**Os01g0805300, Os01g0805300 protein, Oryza sativa**

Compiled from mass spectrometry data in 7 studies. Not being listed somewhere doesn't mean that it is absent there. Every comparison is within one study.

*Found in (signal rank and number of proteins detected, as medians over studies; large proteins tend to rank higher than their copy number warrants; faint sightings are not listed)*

- leaf — no. 300 of 6200 (5 studies, 280 to 2700)
- seedling — no. 690 of 4200 (1 study)
- leaf (Oryza sativa with Schizotetranychus oryzae) — no. 270 of 510 (1 study)
- shoot — no. 1300 of 4300 (1 study)
- shoot (Oryza sativa with Rhizoctonia solani) — no. 1400 of 4300 (1 study)